== Vitis vinifera 40N03_150 (Pyruvate kinase) [C5DB68] ==

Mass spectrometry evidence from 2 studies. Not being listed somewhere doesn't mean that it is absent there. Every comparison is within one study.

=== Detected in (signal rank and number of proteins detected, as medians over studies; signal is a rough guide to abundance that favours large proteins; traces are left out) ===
leaf (Vitis vinifera with Grapevine red blotch virus)	#170 of 3000 (1 study)
leaf	#180 of 2900 (1 study)
berry skin	#250 of 1000 (1 study)
leaf petiole (Vitis vinifera with Grapevine red blotch virus)	#510 of 4000 (1 study)
berry skin (Vitis vinifera with Vitis labrusca)	#250 of 820 (1 study)
berry skin (Vitis vinifera with Vitis berlandieri with Vitis riparia)	#280 of 1000 (1 study)
young leaf (Vitis vinifera with Grapevine red blotch virus)	#480 of 2400 (1 study)
young leaf	#530 of 2400 (1 study)
leaf petiole	#760 of 3900 (1 study)